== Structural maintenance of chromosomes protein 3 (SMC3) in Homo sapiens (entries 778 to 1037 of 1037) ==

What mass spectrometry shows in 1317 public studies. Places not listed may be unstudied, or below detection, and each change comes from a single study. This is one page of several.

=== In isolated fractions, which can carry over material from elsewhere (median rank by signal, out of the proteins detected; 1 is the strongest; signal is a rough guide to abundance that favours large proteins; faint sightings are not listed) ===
• Jurkat cells, nucleus	#180 of 1900 (1 study)
• fibroblasts, organelles	#340 of 6700 (1 study)
• BEAS-2B cells, nucleus	#260 of 3600 (1 study)
• pancreatic cancer cell lines, culture medium	#290 of 4100 (1 study)
• HEK293T cells, microsomes	#360 of 6400 (1 study)
• iPSC-derived cortical neurons, insoluble fraction	#260 of 3200 (1 study)
• metastatic melanoma tissue, extracellular vesicles	#360 of 6000 (1 study)
• 16HBE14o- cells, extracellular vesicles	#140 of 830 (1 study)
• HAP1 cells, nucleus	#240 of 2400 (1 study)
• HEK293 cells, Sarkosyl-soluble fraction	#280 of 3300 (1 study)
• KM12L4a cells, culture medium	#270 of 2700 (1 study)
• fibroblasts, organelles (Homo sapiens with Murine respirovirus)	#430 of 6700 (1 study)
• HEK293 cells, soluble fraction	#350 of 4300 (1 study)
• kidney organoids, extracellular matrix	#320 of 3500 (1 study)
• HCT116 cells, nucleus	#310 of 3100 (4 studies, 290 to 960)
• Huh7 cells, cytoplasm	#420 of 5700 (1 study)
• BV-173 cells, cell surface	#280 of 2500 (1 study)
• KOPN-8 cells, cell surface	#260 of 2100 (1 study)
• lung cancer cell lines, culture medium	#360 of 4100 (1 study)
• SEM cells, cell surface	#280 of 2400 (1 study)
• L363 cells, cell surface	#310 of 3000 (1 study)
• JEG-3 cells, extracellular vesicles	#240 of 1600 (1 study)
• MDA-MB-231 cells, nucleus	#400 of 4600 (1 study)
• MIA PaCa-2 cells, membranes	#290 of 2300 (1 study)
• cancer-associated fibroblasts, culture medium	#380 of 4100 (1 study)
• PNT2 cells, membranes	#340 of 3000 (1 study)
• PC-3 cells, extracellular vesicles	#370 of 3600 (1 study)
• REH cells, nucleus	#240 of 1400 (1 study)
• HEK293F cells, sucrose cushion pellet	#300 of 2000 (1 study)
• HEK293 cells, nucleoplasm	#410 of 3700 (2 studies, 240 to 570)
• RPMI 8226 cells, cell surface	#360 of 2900 (2 studies, 250 to 470)
• rhabdomyosarcoma cells, membranes	#460 of 4500 (1 study)
• SUP-B15 cells, cell surface	#340 of 2300 (1 study)
• U2OS cells, chromatin	#430 of 3600 (2 studies, 290 to 560)
• H522 cells, culture medium	#250 of 1300 (1 study)
• MDS-L cells, nucleus	#360 of 2400 (1 study)
• TOM-1 cells, cell surface	#360 of 2300 (1 study)
• foreskin fibroblasts, nucleus	#500 of 4500 (1 study)
• HEK293 cells, polysome fractions 11-20	#360 of 2300 (1 study)
• glioblastoma cells, mitochondria-associated membranes	#650 of 7500 (1 study)
• RS4;11 cells, cell surface	#400 of 2600 (1 study)
• MOLM-14 cells, extracellular vesicles	#410 of 2800 (1 study)
• BEL-1 cells, cell surface	#370 of 2300 (1 study)
• H1975 cells, culture medium	#270 of 1200 (1 study)
• AMO-1 cells, cell surface	#420 of 2600 (3 studies, 220 to 460)
• SK-BR-3 cells, membranes	#410 of 2500 (1 study)
• REH cells, cell surface	#400 of 2300 (1 study)
• MCF-7 cells, extracellular vesicles	#380 of 2000 (2 studies, 250 to 510)
• kidney organoids, cellular fraction	#550 of 4100 (1 study)
• brain microvessels, microvessels	#350 of 1600 (1 study)
• glioblastoma cells, culture medium	#420 of 2300 (1 study)
• EBV B lymphoblastoid cells, cell surface	#460 of 2700 (1 study)
• HEK293T cells, FUS droplets	#440 of 2400 (1 study)
• MCF7 cells, nucleus	#280 of 980 (1 study)
• SU-DHL-5 cells, chromatin	#530 of 3400 (1 study)
• HEK293T cells, lysosomes	#480 of 2700 (1 study)
• KE-37 cells, centrosomes	#510 of 3000 (1 study)
• U2OS cells, nucleus	#550 of 3100 (1 study)
• Caco-2 cells, membranes	#520 of 2600 (1 study)
• HEK293 cells, polysome fractions 9-10	#550 of 2900 (1 study)
• cerebral cortex, microvessels	#800 of 6100 (1 study)
• MM.1S cells, cell surface	#560 of 2900 (1 study)
• engineered vascular tissue, ECM-enriched extract (guanidine)	#920 of 7800 (1 study)
• Jurkat cells, extracellular vesicles	#590 of 3100 (2 studies, 450 to 720)
• COLO 205 cells, extracellular vesicles	#490 of 2100 (1 study)
• MDA-MB-468 cells, culture medium	#540 of 2400 (1 study)
• HNSCC cell lines, culture medium	#650 of 3000 (1 study)
• U2OS cells, mitochondria	#550 of 2100 (1 study)
• LAPC-4 cells, extracellular vesicles	#930 of 5600 (1 study)
• MDA-MB-231 cells, mitochondria	#570 of 2100 (1 study)
• H1299 cells, nuclear inclusions	#720 of 3300 (1 study)
• COLO 205 cells, culture medium	#590 of 2200 (1 study)
• MDA-MB-231 cells, culture medium	#690 of 2800 (2 studies, 580 to 790)
• T47D cells, mitochondria	#590 of 2100 (1 study)
• 3D bone model, culture medium	#620 of 2300 (1 study)
• SW480 cells, extracellular vesicles	#580 of 2000 (1 study)
• HIPEC cells, extracellular vesicles (Homo sapiens with Human betaherpesvirus 5)	#630 of 2300 (1 study)
• HD-MB03 cells, nucleus	#610 of 2200 (1 study)
• fetal cortex cerebroids, soluble ECM fraction	#710 of 2800 (1 study)
• iPSC-derived cardiac fibroblast matrix, decellularized extracellular matrix	#1000 of 5700 (1 study)
• naive pluripotent stem cells, chromatin	#1000 of 5600 (1 study)
• Caco-2 cells, culture medium	#640 of 2200 (1 study)
• LNCaP cells, extracellular vesicles	#870 of 3800 (1 study)
• fibroblasts, cytosol	#1100 of 6100 (1 study)
• K562 cells, lysosomal insoluble fraction	#930 of 3600 (1 study)
• HEK293 cells, mitochondria	#1200 of 5300 (2 studies, 1000 to 1300)
• NCCIT cells, membranes	#950 of 3400 (1 study)
• PC-3 cells, membranes	#1100 of 4600 (1 study)
• fibroblasts, cytosol (Homo sapiens with Murine respirovirus)	#1300 of 5900 (1 study)
• liver, low-speed pellet	#1100 of 3600 (1 study)
• K562 cells, lysosomes	#1100 of 3700 (1 study)
• BLaER1 cells, chromatin	#1300 of 4800 (1 study)
• NGP cells, plasma membrane	#1600 of 5500 (1 study)

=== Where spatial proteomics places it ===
• chromatin	U2OS cells, THP-1 cells, CFBE41o- cells, A549 cells
• nucleus	U2OS cells, NCI-H1568 cells, NCI-H1975 cells, NCI-H2009 cells, NCI-H727 cells, HEK293 cells, iNeurons, HCT116 cells

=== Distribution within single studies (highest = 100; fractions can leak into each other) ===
• Kupffer cells 100, liver sinusoidal endothelial cells 26, hepatocytes 19, hepatic stellate cells 10
• embryoid bodies 100, induced pluripotent stem cells 93, foreskin fibroblasts 51
• embryoid bodies 100, embryonic stem cells 95, foreskin fibroblasts 54
• Caki-1 cells 100, ACHN cells 54, Caki-2 cells 49, ECRF24 cells 48, down to A-498 cells 34
• Kasumi-1 cells 100, NB4 cells 93, THP-1 cells 86, RS4;11 cells 83, down to SIG-M5 cells 25
• RPMI-7951 cells 100, SK-MEL-1 cells 100, A375 cells 78, SH-4 cells 75, down to SK-MEL-3 cells 45
• induced pluripotent stem cells 100, iPSC-derived endothelial cells 18, HUVEC 16
• SNU-387 cells 100, HLE cells 77, HLF cells 76, PH5CH hepatocytes 75, down to SNU-182 cells 45
• AsPC-1 cells 100, HPAC cells 86, Panc 10.05 cells 83, PANC-1 cells 80, down to MIA PaCa-2 cells 55
• SNU-387 cells 100, PH5CH-LTm cells 88, PH5CM-LTb1 cells 82, HLE cells 78, down to SNU-182 cells 45
• GIN31 cells 100, GIN8 cells 99, GIN28 cells 98, astrocytes 49
• PANC-1 cells 100, PANC-1 and stellate cell co-culture 50, pancreatic stellate cells 6
• fractions of neural stem cells: nucleus 100, whole 32, cytosol 25
• fractions of MDA-MB-231 cells: small extracellular vesicles 100, blebbisomes 89, motile vesicles 48, large extracellular vesicles 38

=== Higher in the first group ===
• BT-549 triple-negative breast cancer cells vs non-tumorigenic MCF-10A cells, in human BT-549 breast cancer cells vs human MCF-10A breast epithelial cells: 1.5x (n=9)
• 3D culture vs 2D culture, in human C3A hepatocellular carcinoma cells: 1.7x (n=3)
• Plasmax vs EMEM culture medium, in human CRL-1620 brain cancer cells: quantified only in Plasmax (n=3)
• HNF4A DNA-binding domain deletion vs wild type, at day 9, in hepatic progenitor cells (day 9 of differentiation) derived from human embryonic stem cells: 1.5x (n=4)
• iPSC 201B7 vs parental dermal fibroblasts, in human induced pluripotent stem cells 201B7 vs human dermal fibroblasts HDF1388 in culture: 3.2x (n=3)
• JC polyomavirus infection (day 14) vs mock infection, in small extracellular vesicles from the supernatant of human iPSC-derived astrocytes: 7.2x (n=4)
• JC polyomavirus infection (day 21) vs mock infection, in small extracellular vesicles from the supernatant of human iPSC-derived astrocytes: 10x (n=4)
• JC polyomavirus infection (day 28) vs mock infection, in small extracellular vesicles from the supernatant of human iPSC-derived astrocytes: 10x (n=4)
• hepatocellular carcinoma tumor vs adjacent non-tumor tissue, in liver tissue from patients with hepatocellular carcinoma: 2.7x (n=124)
• large cell neuroendocrine carcinoma vs adenocarcinoma, in early-stage non-small cell lung cancer tumours: 1.3x (n=10)
• MDA-MB-231 triple-negative breast cancer cells vs non-tumorigenic MCF-10A cells, in human MDA-MB-231 breast cancer cells vs human MCF-10A breast epithelial cells: 1.7x (n=9)
• 100 nM crenolanib vs DMSO control, in extracellular vesicles secreted by human MOLM-14 acute myeloid leukemia cells: 1.3x (n=3)
• acinar cell carcinoma vs normal, in formalin-fixed paraffin-embedded pancreas tissue from people: 1.6x (n=9)
• pancreatoblastoma vs normal, in formalin-fixed paraffin-embedded pancreas tissue from people: 2.8x (n=9)
• semantic dementia vs non-demented controls, in laser-microdissected grey matter of temporal cortex from human post-mortem brain: 1.6x (n=22)
• Sertoli cell only syndrome vs obstructive azoospermia with normal spermatogenesis, in formalin-fixed paraffin-embedded testis biopsies from men with azoospermia: 1.8x (n=9)
• TNF plus cycloheximide (24 h) vs before treatment, in culture supernatant of human THP-1 cells: 1.9x (n=4)

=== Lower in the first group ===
• 6 Gy irradiation (48 h) vs untreated, in PBRM1 knockout cells, in human 1BR3-hTERT immortalized fibroblasts: 1.4x (n=2)
• 22Rv1 prostate cancer cells vs benign RWPE-1 cells, both in MEM, in human 22Rv1 prostate cancer cells vs human RWPE-1 benign prostate epithelial cells: 1.6x (n=3)
• tunicamycin vs untreated, in parental cells, in human A375 melanoma cells: 2.7x (n=3, technical repeats)
• bleomycin (60 ug/mL, 72 h) vs DMSO control, in human A549 lung adenocarcinoma cells: 1.9x (n=5)
• 4 Gy ionizing radiation vs unirradiated, both control siRNA, in human A549 lung carcinoma cells: 1.7x (n=3)
• 4 Gy ionizing radiation vs unirradiated, both PRDX6 knockdown, in human A549 lung carcinoma cells: 1.8x (n=3)
• EBV infection (2 days) vs uninfected, in primary B cells isolated from human peripheral blood and cultured: 1.3x (n=3)
• EBV infection (4 days) vs uninfected, in primary B cells isolated from human peripheral blood and cultured: 1.4x (n=3)
• EBV infection (7 days) vs uninfected, in primary B cells isolated from human peripheral blood and cultured: 1.5x (n=3)
• EBV infection (14 days) vs uninfected, in primary B cells isolated from human peripheral blood and cultured: 1.5x (n=3)
• EBV infection (28 days) vs uninfected, in primary B cells isolated from human peripheral blood and cultured: 1.5x (n=3)
• KIF3A knockdown vs control siRNA, in human BT-12 atypical teratoid/rhabdoid tumor cells: 1.8x (n=4)
• day 70 vs day 0 of differentiation, in human cerebral organoids derived from stem cells: 1.3x (n=4)
• day 120 vs day 0 of differentiation, in human cerebral organoids derived from stem cells: 1.5x (n=4)
• neurons vs neural progenitor cells, in cortical neurons differentiated from human induced pluripotent stem cells vs neural progenitor cells differentiated from human induced pluripotent stem cells: 2.1x (n=6)
• cortical organoids (IDMA medium) vs undifferentiated iPSCs, in 10-week cortical organoids differentiated from human induced pluripotent stem cells vs human induced pluripotent stem cells (UCLiOO017-A-1 line): 2x (n=3)
• cortical organoids (BrainPhys medium) vs undifferentiated iPSCs, in 10-week cortical organoids differentiated from human induced pluripotent stem cells vs human induced pluripotent stem cells (UCLiOO017-A-1 line): 4.6x (n=3)
• rosiglitazone vs solvent control, in adipocytes differentiated in culture from stromal vascular fraction cells of human subcutaneous adipose tissue: 1.6x (n=7)
• 3D bioreactor vs 2D plate culture, exomeres, in conditioned medium of human DiFi colorectal cancer cells: 51x (n=3)
• 3D bioreactor vs 2D plate culture, supermeres, in conditioned medium of human DiFi colorectal cancer cells: quantified only in Supermere 2D (n=3)
• toxic epidermal necrolysis vs healthy skin, in pan-cytokeratin-positive keratinocytes laser-microdissected from FFPE skin biopsies of people: 1.5x (n=5)
• hydrocortisone (2.75 µM, 48 h) vs vehicle, in human H1944 lung adenocarcinoma cells grown after hormone deprivation: 1.9x (n=3)
• Httex1 72Q vs Httex1 16Q, in urea-soluble insoluble fraction of human HEK293 cells transfected with huntingtin exon 1 constructs: 1.7x (n=3)
• cysteine-free medium vs complete medium (24 h), in human HEK293T cells: 2x (n=4)
• LYSET knockout vs wild type, in lysosomes purified from human HEK293T cells: 1.6x (n=3)
• day 12 of HC3X differentiation vs day 0 undifferentiated, in human induced pluripotent stem cells undergoing hepatogenic differentiation: 3.2x (n=4)
• day 20 of HC3X differentiation vs day 0 undifferentiated, in human induced pluripotent stem cells undergoing hepatogenic differentiation: 3.7x (n=4)
• 50 µM mitragynine (24 h) vs DMSO vehicle, in human HT-29 colorectal adenocarcinoma cells: 1.7x (n=5)
• ionizing radiation-induced senescence vs proliferating cells, in human hTERT RPE-1 retinal pigment epithelial cells: 5.5x (n=4)
• replicative senescent vs proliferative, in NP-40-insoluble fraction of human IMR90 lung fibroblasts: 1.6x (n=4)
• replicative senescent vs proliferative, both ATP-supplemented, in NP-40-insoluble fraction of human IMR90 lung fibroblasts: 1.7x (n=4)
• Inflachromene (5 days) vs untreated, in proliferative early-passage human IMR90 lung fibroblasts: 3x (n=3)
• serum starvation (0.01% FBS, 1 day) vs complete medium, in proliferative early-passage human IMR90 lung fibroblasts: 1.7x (n=3)
• induced hepatocytes vs iPSCs, both control, in induced hepatocytes differentiated from human iPSCs in culture vs human induced pluripotent stem cells: 1.7x (n=5)
• Ngn2-induced neurons (18 days) vs hiPSCs, in human hiPSC-derived Ngn2-induced neurons vs human hiPSCs: 2.3x (n=2)
• day 1 vs day 0 of neuronal differentiation, in H9 human embryonic stem cells differentiating into induced neurons by NGN2 induction: 1.4x (n=2)
• day 8 vs day 0 of neuronal differentiation, in H9 human embryonic stem cells differentiating into induced neurons by NGN2 induction: 2x (n=2)
• day 10 vs day 0 of neuronal differentiation, in H9 human embryonic stem cells differentiating into induced neurons by NGN2 induction: 1.5x (n=2)
• day 12 vs day 0 of neuronal differentiation, in H9 human embryonic stem cells differentiating into induced neurons by NGN2 induction: 1.5x (n=2)
• 9 days of differentiation vs undifferentiated iPSCs, in human iPSC-derived NGN2-induced glial-free excitatory neurons (igNeurons) differentiated from iPSCs: 3x (n=3)
• day 40 neurons vs undifferentiated iPSCs, in human iPSC-derived NGN2-induced glial-free excitatory neurons (igNeurons) differentiated from iPSCs: 5x (n=3)
• day 7 of neuronal induction vs undifferentiated iPSCs, in human iPSC-derived cells carrying doxycycline-inducible NGN2, cultured feeder-free: 1.8x (n=3)
• day 14 of neuronal induction vs undifferentiated iPSCs, in human iPSC-derived cells carrying doxycycline-inducible NGN2, cultured feeder-free: 1.7x (n=3)
• day 60 vs day 5 of maturation, wild type, in human iPSC-derived cardiomyocytes: 2x (n=3)
• day 60 vs day 5 of maturation, cTnC D65A mutant, in human iPSC-derived cardiomyocytes: 2.6x (n=3)
• iPSC-derived endothelial cells (day 21) vs undifferentiated iPSCs, in human iPSC-derived endothelial cells vs human induced pluripotent stem cells: 5.2x (n=3)
• day 17 of differentiation vs day 0, in human induced pluripotent stem cells differentiated into keratinocytes in culture: 1.8x (n=5)
• day 10 of neuronal differentiation vs undifferentiated iPSCs, in human KOLF2.1J iPSCs differentiated into neurons in culture: 1.8x (n=5)
• day 14 of neuronal differentiation vs undifferentiated iPSCs, in human KOLF2.1J iPSCs differentiated into neurons in culture: 2.1x (n=5)
• day 21 of neuronal differentiation vs undifferentiated iPSCs, in human KOLF2.1J iPSCs differentiated into neurons in culture: 2.3x (n=5)
• day 28 of neuronal differentiation vs undifferentiated iPSCs, in human KOLF2.1J iPSCs differentiated into neurons in culture: 2.3x (n=5)
• day 13 of differentiation vs day 0 iPSCs, in human Ff-I01 iPSCs differentiated into hepatocyte-like cells in 2D culture: 1.7x (n=3)
• day 17 of differentiation vs day 0 iPSCs, in human Ff-I01 iPSCs differentiated into hepatocyte-like cells in 2D culture: 2.2x (n=2)
• day 21 of differentiation vs day 0 iPSCs, in human Ff-I01 iPSCs differentiated into hepatocyte-like cells in 2D culture: 3.2x (n=3)
• MYLIP knockdown vs non-targeting control, in lysosomes isolated by Lyso-IP from human K562 CRISPRi cells (total lysosomal extract): 1.6x (n=3)
• ATP6V1E1 knockdown vs non-targeting control, in lysosomes isolated by Lyso-IP from human K562 CRISPRi cells (total lysosomal extract): 2.7x (n=3)
• differentiation day 4 (96 h) vs proliferating myoblasts (day -1), in immortalized human KM155C25 skeletal muscle satellite cells: 1.3x (n=3)
• LNCaP prostate cancer cells vs benign RWPE-1 cells, both in MEM, in human LNCaP prostate cancer cells vs human RWPE-1 benign prostate epithelial cells: 1.6x (n=3)
• 10 nM R1881 vs ethanol vehicle, in human LNCaP cells grown in charcoal-stripped serum medium: 1.7x (n=3)
• M1 macrophages vs monocytes, in monocyte-derived myeloid cells from healthy human blood donors vs monocytes from healthy human blood donors: 3.2x (n=3)
• M2 macrophages vs monocytes, in monocyte-derived myeloid cells from healthy human blood donors vs monocytes from healthy human blood donors: 3.4x (n=3)
• palbociclib (7 days) vs DMSO, in serum-containing medium, in human MDA-MB-231 breast cancer cells: 3.3x (n=2)
• palbociclib (7 days) vs DMSO, serum-free medium for the last 24 h, in human MDA-MB-231 breast cancer cells: 3x (n=3)
• palbociclib (7 days) vs DMSO, in serum-free culture medium of human MDA-MB-231 breast cancer cells: 1.7x (n=3)
• formalin-fixed paraffin-embedded vs fresh frozen preservation, in WHO grade I meningioma tumour tissue from patients: 2.7x (n=8)
• doxycycline-induced EWSR1-FLI1 knockdown vs untreated, in human MHH-ES-1 Ewing sarcoma cells with doxycycline-inducible EWSR1-FLI1 shRNA: 1.8x (n=3)
• PMA vs untreated, in human MO3.13 oligodendroglial cell line: 1.6x (n=3)
• day 59 duct-like organoids vs day 13 pancreatic progenitors, in pancreatic cells differentiated in vitro from human embryonic stem cell line HUES8: 1.8x (n=3)
• PC3 prostate cancer cells vs benign RWPE-1 cells, both in MEM, in human PC3 prostate cancer cells vs human RWPE-1 benign prostate epithelial cells: 2.5x (n=3)
• day 18 vs day 0 of neuronal induction, 2D culture, in human ReNcell neural stem cells differentiated into neurons: 1.5x (n=2)
• palbociclib 6 days vs 2 days, in human RPE1 cells arrested in G1 with palbociclib: 1.5x (n=3)
• palbociclib alone (enlarged) vs palbociclib plus Torin1 for 6 days, in human RPE1 cells arrested in G1 with palbociclib: 2.4x (n=3)
• enlarged cells vs contact-inhibited cells, both in palbociclib for 6 days, in human RPE1 cells arrested in G1 with palbociclib: 1.6x (n=3)
• FT671 vs DMSO, undifferentiated, in human SH-SY5Y neuroblastoma cells: 1.6x (n=3)
• ST8Sia2 siRNA silencing vs transfection reagent alone, both infected with T. cruzi, in human SH-SY5Y neuroblastoma cells infected with Trypanosoma cruzi: quantified only in control (n=3)
• differentiation for 10 days vs undifferentiated, wild type, in human SH-SY5Y neuroblastoma cells: 2.3x (n=3)
• PMA-differentiated M0 macrophages vs undifferentiated THP-1 monocytes, in PMA-differentiated human THP-1 macrophages vs human THP-1 cells: 1.8x (n=3)
• Nutlin-3a (24 h) vs DMSO, in RFX7 knock-out cells, in human U2OS osteosarcoma cells: 1.6x (n=10)
• aging vs control, in human WI-38 fibroblast cells: 2.5x

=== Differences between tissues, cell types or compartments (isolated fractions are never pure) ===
• primary adipocytes vs stromal vascular fraction, in Homo sapiens: 2.6x lower (n=7)
• blood outgrowth endothelial cells vs umbilical vein endothelial cells, both untreated, in Homo sapiens: 1.7x lower (n=3)
• immune-enriched vs tumor-enriched cellular neighborhood, in archival FFPE triple-negative breast cancer tissue, laser-microdissected cellular neighborhoods: 1.6x lower (n=4)
• CAF secretome vs colorectal cancer cell secretome, in Homo sapiens culture medium: 1.5x lower (n=9)
• cancer-associated fibroblasts vs cancer cell lines, in Homo sapiens: 1.9x lower (n=3)
• nucleus vs cytosol, resting cells, in Homo sapiens CD4+ T cells: 7.8x higher (n=3)
• isolated cerebral vessels vs bulk cortical tissue, in cortical brain tissue of healthy adult humans: 3.6x higher (n=4)
• nucleus vs cytoplasm in mock-infected cells, in Homo sapiens cultured cells: 7x higher (n=4)
• supermeres vs extracellular vesicle pellet, 3D culture, in conditioned medium of human DiFi colorectal cancer cells: quantified only in EV pellet 3D (n=3)
• embryonic stem cells vs foreskin fibroblasts, in Homo sapiens: 1.6x higher (n=3)
• fibroblasts vs iPSCs, in Homo sapiens: 1.8x lower (n=3)
• foreskin fibroblasts vs H9 embryonic stem cells, in Homo sapiens: 1.8x lower (n=3)
• foreskin fibroblasts vs HS980 embryonic stem cells, in Homo sapiens: 1.6x lower (n=3)
• nuclear vs cytoplasmic fraction, mock-infected, in Homo sapiens foreskin fibroblasts: 13x higher (n=3)
• immortalized HCMEC/D3 cells vs primary HBMVEC, in Homo sapiens: 1.5x higher (n=3)
• nuclear fraction vs cytoplasmic fraction, in Homo sapiens HEK293F cells: 16x higher (n=4)
• microsomes vs cell lysate, in human HEK293T cells expressing cleavable epitope-tagged REEP5: 1.8x lower (n=3)
• microsomes vs cell lysate, in human HEK293T cells expressing cleavable epitope-tagged SEC61b: 1.6x lower (n=3)
• HepG2 cells vs PH5CH hepatocytes, in Homo sapiens: 1.6x lower (n=3)
• Huh-7 Lunet hepatoma cells vs HEK293 cells, in Homo sapiens: 5.3x lower (n=4)
• HUVECs vs iPSCs, in Homo sapiens: 5.1x lower (n=3)
• neurites vs somata, wild-type ZNF804A, in Homo sapiens iPSC-derived cortical neurons: 1.8x lower (n=5)
• CD44-negative GLAST-negative oligodendrocyte-like cells vs CD44-positive GLAST-positive astrocyte-like cells, in sorted cells of the IDH1-mutant astrocytoma-derived line LGG275 after growth factor withdrawal: 1.7x higher (n=3)
• MoVes vs small EVs, in extracellular vesicles from human MDA-MB-231 breast cancer cells: 1.9x lower (n=3)
• nucleus vs whole cell input, in human neural stem cells: 3.1x higher (n=4)
• nucleus vs cytosol, in human neural stem cells: 4x higher (n=4)
• hSYN1::dTomato+ neurons vs SOX2::EGFP+ progenitors at day 60, in Homo sapiens: 1.4x lower (n=3)
• hSYN1::dTomato+ neurons vs SOX2::EGFP+ progenitors at day 90, in Homo sapiens: 1.4x lower (n=3)
• stroma vs tumor epithelium, in Homo sapiens: 4.9x lower (n=15)
• small membrane-bound remnants vs cell lysate, in human SW620 colorectal cancer cells: quantified only in SW620 lysate (n=3)
• fibroblast-like synoviocytes vs mesenchymal stromal cells, in Homo sapiens: 1.9x higher (n=5)
• whole adipose tissue vs stromal vascular fraction, in Homo sapiens: 1.9x lower (n=7)

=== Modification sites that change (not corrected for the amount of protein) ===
• K1105 acetylation (Q9UQE7): HDAC3 knockout with catalytically inactive HDAC3 vs wild type, in human HAP1 cells: 1.4x higher (n=3)
• K252 acetylation (Q9UQE7): MS-275 (3 µM, 24 h) vs untreated, in human HAP1 cells: 1.4x lower (n=3)
• K751 acetylation (Q9UQE7): HDAC3 knockout with catalytically inactive HDAC3 vs wild type, in human HAP1 cells: 1.3x higher (n=3)
• S1065 phosphorylation (Q9UQE7): SARS-CoV-2 infection (24 h) vs mock, in human A549-ACE2 cells: 5.2x higher (n=3)
• S1065 phosphorylation (Q9UQE7): monkeypox virus infection (24 h) vs mock, in human foreskin fibroblast HFF-1 cells: 3.1x higher (n=5)
• S1065 phosphorylation (Q9UQE7): brigatinib (2.5 µM, 24 h) vs untreated, in human OVCAR-8 ovarian cancer cells: 1.6x higher (n=3)
• S1065 phosphorylation (Q9UQE7): USP7 inhibitor (2 h) vs untreated, in human retinal pigment epithelial cells: 1.3x higher (n=3)
• S1065 phosphorylation (Q9UQE7): USP7 inhibitor (4 h) vs untreated, in human retinal pigment epithelial cells: 1.8x higher (n=2)
• S1065 phosphorylation (Q9UQE7): 10 µM L41 (72 h) vs untreated, in human U251 glioblastoma cells: 1.6x higher (n=4)
• S1067 phosphorylation (Q9UQE7): SARS-CoV-2 infection (24 h) vs mock, in human A549-ACE2 cells: 3.2x higher (n=3)
• S1067 phosphorylation (Q9UQE7): monkeypox virus infection (24 h) vs mock, in human foreskin fibroblast HFF-1 cells: 1.7x higher (n=5)
• S1067 phosphorylation (Q9UQE7): cisplatin for 24 h vs untreated, V5-CT45 cells, in human OVCAR5 ovarian cancer cells: 2.8x higher (n=4)
• S1067 phosphorylation (Q9UQE7): copanlisib plus subasumstat (24 h) vs vehicle control (24 h), in human pancreatic ductal adenocarcinoma cells: 1.5x higher (n=3)
• S1067 phosphorylation (Q9UQE7): USP7 inhibitor (2 h) vs untreated, in human retinal pigment epithelial cells: 1.3x higher (n=3)
• S1067 phosphorylation (Q9UQE7): USP7 inhibitor (4 h) vs untreated, in human retinal pigment epithelial cells: 1.6x higher (n=2)
• S1067 phosphorylation (Q9UQE7): okadaic acid vs untreated, in human retinal pigment epithelial cells: 1.4x higher (n=3)
• S1067 phosphorylation (Q9UQE7): DYRK1A(WT)-SFB overexpression vs parental, in human RPE-1 retinal pigment epithelial cells: 1.4x lower (n=4)
• S1067 phosphorylation (Q9UQE7): 2 µM rosiglitazone vs solvent control, in differentiated human SGBS adipocytes at day 12: 1.7x lower (n=4)
• S1067 phosphorylation (Q9UQE7): 4 days vs 0 min of differentiation, in human pluripotent stem cells differentiating into cerebral organoids: 1.5x higher (n=4)
• S1067 phosphorylation (Q9UQE7): LB-100 (4 µM, 12 h) vs untreated, in human SW-480 colorectal adenocarcinoma cells: 1.6x lower (n=4)
• S1074 phosphorylation (Q9UQE7): okadaic acid vs untreated, in human retinal pigment epithelial cells: 1.4x lower (n=3)
• S1074 phosphorylation (Q9UQE7): DYRK1A(WT)-SFB overexpression vs parental, in human RPE-1 retinal pigment epithelial cells: 1.5x lower (n=4)
• S1081 phosphorylation (Q9UQE7): 10% serum (10 min) vs untreated, in human ML-1 cells: 140x lower (n=4)